ADAM22 Disintegrin and metalloproteinase domain-containing protein 22, Homo sapiens [Q9P0K1]

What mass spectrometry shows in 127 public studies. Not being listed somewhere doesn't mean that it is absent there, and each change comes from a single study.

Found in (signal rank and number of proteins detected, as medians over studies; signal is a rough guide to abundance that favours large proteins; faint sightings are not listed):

- cerebrospinal fluid; #260 of 780 (27 studies, middle half 210 to 290)
- white matter; #600 of 3100 (4 studies, 350 to 1600)
- prefrontal cortex; #800 of 5000 (2 studies, 710 to 880)
- cerebral cortex; #940 of 5500 (5 studies, 670 to 1500)
- temporal cortex; #880 of 4800 (2 studies, 810 to 960)
- cerebellum; #890 of 3700 (5 studies, 550 to 1900)
- frontal cortex; #990 of 3900 (4 studies, 680 to 2100)
- occipital cortex; #1000 of 3800 (1 study)
- premotor cortex; #1000 of 3700 (1 study)
- brainstem; #1100 of 4000 (1 study)
- hippocampus; #1200 of 4200 (3 studies, 970 to 3000)
- dorsolateral prefrontal cortex; #1100 of 2800 (1 study)
- meninges; #980 of 2400 (1 study)
- parietal cortex; #1200 of 3700 (1 study)
- cerebellar cortex; #800 of 1500 (1 study)
- blastocyst; #1600 of 5800 (1 study)
- sensorimotor cortex; #1300 of 3200 (1 study)
- substantia nigra; #1700 of 5000 (2 studies, 1200 to 2200)
- motor cortex; #1400 of 3000 (1 study)
- entorhinal cortex; #1700 of 4800 (1 study)
- dentate gyrus; #1900 of 4900 (1 study)
- middle temporal gyrus; #1600 of 3200 (1 study)
- CA1 region of hippocampus; #2100 of 5300 (1 study)
- brain; #1900 of 4500 (4 studies, 1400 to 3200)
- perirhinal cortex; #2100 of 4900 (1 study)
- 2-cell embryo; #2400 of 6100 (1 study)
- temporal lobe; #1900 of 3800 (1 study)
- Purkinje cells; #1900 of 3400 (1 study)
- CHME3 cells; #2300 of 3800 (1 study)
- germinal vesicle oocytes; #3000 of 6000 (1 study)
- AMO-1 cells; #2900 of 5300 (1 study)
- BE(2)-C cells; #3700 of 7400 (1 study)
- GSC456 glioblastoma stem cells; #3600 of 7000 (1 study)
- high-grade glioma; #3000 of 4600 (1 study)
- SH-SY5Y cells; #4000 of 7500 (9 studies, middle half 3200 to 4700)
- iPSC-derived neurons; #4000 of 7600 (2 studies, 3700 to 4400)
- Mast97 cells; #4400 of 8700 (1 study)
- MAST109 cells; #4400 of 8700 (1 study)
- NCI-H929 cells; #4400 of 8500 (1 study)
- JJN-3 cells; #4400 of 8400 (1 study)
- SK-N-BE(2) cells; #4000 of 6800 (2 studies)
- NB1 cells; #4100 of 6700 (1 study)
- hippocampal graft (Homo sapiens with Mus musculus); #4400 of 7600 (1 study)
- midbrain organoids; #4300 of 6300 (1 study)
- KCNR cells; #5200 of 8700 (1 study)
- iPSC-derived neural cells; #5200 of 8300 (1 study)
- Flp-In T-REx 293 cells; #5700 of 8300 (1 study)
- HEK293 cells; #6600 of 11000 (1 study)
- NCI-H660 cells; #6200 of 9500 (1 study)
- Merkel cell carcinoma xenograft tumor (Homo sapiens with Mus musculus); #7100 of 11000 (1 study)
- SK-MEL-28 cells; #7300 of 11000 (1 study)

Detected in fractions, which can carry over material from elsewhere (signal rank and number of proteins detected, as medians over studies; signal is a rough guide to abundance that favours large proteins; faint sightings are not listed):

- brain white matter, myelin; #250 of 4600 (1 study)
- SH-SY5Y cells, cell surface; #210 of 2300 (1 study)
- white matter, extracellular vesicles; #320 of 3500 (1 study)
- plasma cells, cell surface; #470 of 3500 (1 study)
- angular gyrus, Sarkosyl-soluble fraction; #510 of 4000 (1 study)
- TOM-1 cells, cell surface; #390 of 2300 (1 study)
- myeloma cell lines, cell surface; #250 of 850 (1 study)
- L363 cells, cell surface; #480 of 3000 (1 study)
- cerebral cortex, synaptoneurosomes; #740 of 5400 (1 study)
- AMO-1 cells, cell surface; #570 of 3000 (2 studies, 390 to 740)
- SEM cells, cell surface; #500 of 2400 (1 study)
- REH cells, cell surface; #580 of 2300 (1 study)
- SH-SY5Y cells, plasma membrane; #940 of 4600 (1 study)
- angular gyrus, sarkosyl-insoluble fraction; #1400 of 7500 (1 study)
- spinal cord, synaptoneurosomes; #1200 of 5500 (1 study)
- NB-EBC1 cells, plasma membrane; #1300 of 5000 (1 study)

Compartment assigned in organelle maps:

- plasma membrane; HEK293 cells, iNeurons
- endoplasmic reticulum, including peroxisome (UniProt gives cell membrane and cell projection); U251 cells

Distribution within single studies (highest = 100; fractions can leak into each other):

- CAL-51 cells 100, HCC38 cells 62, HCC1143 cells 58, MCF7 cells 58, down to HCC1419 cells 38
- TOM-1 cells cell surface 100, SEM cells cell surface 64, REH cells cell surface 51, SUP-B15 cells cell surface 24, down to KOPN-8 cells cell surface 8
- PEER cells 100, MOLT-3 cells 93, PF-382 cells 89, CCRF-CEM cells 84, down to COG-LL-394h cells 25

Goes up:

- 10-week cortical organoids differentiated from human induced pluripotent stem cells vs human induced pluripotent stem cells (UCLiOO017-A-1 line) | cortical organoids (BrainPhys medium) vs undifferentiated iPSCs | quantified only in BrainPhys organoid (n=3)
- human neural stem cells differentiated in culture for 14 days vs human neural stem cells in culture | 14 days of differentiation (PBS) vs undifferentiated | 2.1x (n=3)
- human HCC827 lung adenocarcinoma cells | gefitinib-resistant HCC827/GR vs parental HCC827 | quantified only in GR resistant (n=3)
- human HEK293T cells | chronic heat stress 39 °C for 1 day vs 37 °C, Hsp90α knockout | 1.9x (n=3)
- human HEK293T cells | chronic heat stress 39 °C for 4 days vs 37 °C, Hsp90α knockout | 2.6x (n=3)
- human hiPSC-derived Ngn2-induced neurons vs human hiPSCs | Ngn2-induced neurons (18 days) vs hiPSCs | 20x (n=2)
- H9 human embryonic stem cells differentiating into induced neurons by NGN2 induction | day 2 vs day 0 of neuronal differentiation | 2.1x (n=2)
- H9 human embryonic stem cells differentiating into induced neurons by NGN2 induction | day 4 vs day 0 of neuronal differentiation | 2.1x (n=2)
- H9 human embryonic stem cells differentiating into induced neurons by NGN2 induction | day 6 vs day 0 of neuronal differentiation | 1.9x (n=2)
- H9 human embryonic stem cells differentiating into induced neurons by NGN2 induction | day 8 vs day 0 of neuronal differentiation | 1.6x (n=2); this study has 2 more such comparisons
- human iPSC-derived cells carrying doxycycline-inducible NGN2, cultured feeder-free | day 14 of neuronal induction vs undifferentiated iPSCs | quantified only in Day 14 neurons (n=3)
- human KOLF2.1J iPSCs differentiated into neurons in culture | day 3 of neuronal differentiation vs undifferentiated iPSCs | 3.4x (n=5)
- human KOLF2.1J iPSCs differentiated into neurons in culture | day 7 of neuronal differentiation vs undifferentiated iPSCs | 3.9x (n=5)
- human KOLF2.1J iPSCs differentiated into neurons in culture | day 10 of neuronal differentiation vs undifferentiated iPSCs | 4.3x (n=5)
- human KOLF2.1J iPSCs differentiated into neurons in culture | day 14 of neuronal differentiation vs undifferentiated iPSCs | 5.7x (n=5); this study has 2 more such comparisons
- early-stage non-small cell lung cancer tumours | large cell neuroendocrine carcinoma vs adenocarcinoma | 1.3x (n=10)
- human OCI-Ly8 diffuse large B cell lymphoma cells | EZH2 inhibitor vs DMSO | 2.1x (n=4)
- human OCI-Ly8 diffuse large B cell lymphoma cells | DOT1L inhibitor plus EZH2 inhibitor vs DMSO | 2.2x (n=4)
- human SH-SY5Y neuroblastoma cells | heterozygous USP7 knockout vs wild type, undifferentiated | 1.6x (n=3)
- human SH-SY5Y neuroblastoma cells | heterozygous USP7 knockout vs wild type, differentiated | 2.3x (n=3)
- human SH-SY5Y neuroblastoma cells | retinoic acid in 10% FBS for 6 days vs undifferentiated | 2.4x (n=3)
- human SH-SY5Y neuroblastoma cells | retinoic acid then retinoic acid plus TPA in 10% FBS for 6 days vs undifferentiated | 1.6x (n=3)
- human SH-SY5Y neuroblastoma cells | differentiation for 10 days vs undifferentiated, wild type | 2.6x (n=3)
- human SU-DHL-6 diffuse large B cell lymphoma cells | DOT1L inhibitor plus EZH2 inhibitor vs DMSO | 1.5x (n=4)

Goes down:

- adrenal gland tissue from children | adrenocortical tumour vs normal adrenal tissue | 2x (n=32)
- human HCT-116 colon cancer cells | CB093 (24 h) vs DMSO | quantified only in DMSO (n=4)
- human HCT116 cells with auxin-inducible degron-tagged UPF1 | auxin-induced UPF1 depletion (24 h) vs DMSO | 1.8x (n=4)
- human HEK293 wild-type cells | hypoxia (1% O2, 1 week) vs normoxia (21% O2) | 2.8x (n=3)
- human HEK cells with inducible His-tagged SPG7 | doxycycline-induced SPG7 E409Q vs uninduced (DMSO) | 1.6x (n=5)
- induced hepatocytes differentiated from human iPSCs in culture vs human induced pluripotent stem cells | induced hepatocytes vs iPSCs, both control | quantified only in iPSC control (n=5)
- human LNCaP cells | compound T (48 h) vs DMSO | 2.5x (n=3)
- human PC3 cells | compound T (48 h) vs DMSO | 2x (n=3)
- human SH-SY5Y neuroblastoma cells | differentiated vs undifferentiated, wild type | 2.2x (n=3)
- human SW1222 colorectal cancer cells | acidic pH 6.4 vs pH 7.4, both in hypoxia | 1.8x (n=3)

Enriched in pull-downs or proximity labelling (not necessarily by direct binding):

- BirA*-FLAG bait BioID streptavidin pull-downs from human Flp-In T-REx 293 cells | Kir2.1 wild-type BioID vs transmembrane control BioID | quantified only in Kir2.1 WT (n=3)
- streptavidin pull-downs of biotinylated proteins from human Flp-In T-REx 293 cells expressing TurboID fusions | TurboID-TMEM192 vs cytosolic TurboID-NES, both after starvation and replenishment | quantified only in TMEM192 replenished (n=3)
- culture medium of human 293T cells | biotinylated glycoproteins vs non-biotinylated background, TECPR2 mutant cells | quantified only in MUT secretome (n=4)

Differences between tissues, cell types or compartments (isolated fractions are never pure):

- cortical brain tissue of healthy adult humans | isolated cerebral vessels vs bulk cortical tissue | 12x lower (n=4)
- Homo sapiens iPSC-derived cortical neurons | neurites vs somata, wild-type ZNF804A | 3.1x lower (n=5)
- human neural stem cells | nucleus vs whole cell input | 1.7x higher (n=4)
- human neural stem cells | nucleus vs cytosol | 1.8x higher (n=4)
- Homo sapiens prefrontal cortex | large EVs vs small EVs, both from non-demented controls | 2.5x higher (n=3, technical repeats)
- Homo sapiens white matter | purified myelin vs white matter homogenate | 2.2x higher (n=2)

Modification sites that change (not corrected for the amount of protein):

- S834 phosphorylation (Q9P0K1): human SH-SY5Y neuroblastoma cells, serum-starved for 4 h | insulin (10 nM, 15 min) vs unstimulated | 1.8x higher (n=5)
- S834 phosphorylation (Q9P0K1): human SH-SY5Y neuroblastoma cells, serum-starved for 4 h | IGF-1 (10 nM, 15 min) vs unstimulated | 1.7x higher (n=6)
- S834 phosphorylation (Q9P0K1): human pluripotent stem cells differentiating into cerebral organoids | 8 days vs 0 min of differentiation | 2.1x higher (n=4)
- S834 phosphorylation (Q9P0K1): human SW-480 colorectal adenocarcinoma cells | LB-100 (4 µM, 12 h) vs untreated | 1.6x lower (n=4)
- S873 phosphorylation (Q9P0K1): human PANC-1 pancreatic carcinoma cells | vvDD-IL2 vaccinia virus infection vs mock | 1.4x higher (n=4)
- S898 phosphorylation (Q9P0K1): human BL-2 Burkitt lymphoma cells | 30 min anti-IgM stimulation vs unstimulated, both with DMSO solvent | 2.2x higher (n=2)